# Cyclic AMP

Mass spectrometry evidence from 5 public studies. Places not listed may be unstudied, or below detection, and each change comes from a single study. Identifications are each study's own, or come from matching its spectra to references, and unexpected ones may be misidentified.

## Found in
mother bulb (Corydalis yanhusuo) — 1 study
son bulb (Corydalis yanhusuo) — 1 study
fruit (Eriobotrya japonica) — 1 study
cultured cells (Escherichia coli) — 1 study
red blood cells (Homo sapiens) — 1 study
red blood cells (Homo sapiens with Babesia divergens) — 1 study
liver (Mus musculus) — 1 study

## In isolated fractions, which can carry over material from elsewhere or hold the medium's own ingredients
erythrocyte culture medium, culture medium (Homo sapiens) — 1 study
erythrocyte culture medium, culture medium (Homo sapiens with Babesia divergens) — 1 study

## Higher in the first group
Babesia divergens infection vs uninfected — human A+ erythrocyte cultures (pellets) — 7.5-fold (n=3)

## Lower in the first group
Babesia divergens infection vs uninfected — culture supernatant of human A+ erythrocyte cultures — 7.5-fold (n=5)
maturity period vs expansion period — son bulbs of field-grown Corydalis yanhusuo — 3.9-fold (n=3)

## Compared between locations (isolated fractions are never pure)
son bulb vs mother bulb, expansion period — Corydalis yanhusuo — 2.1-fold higher (n=3)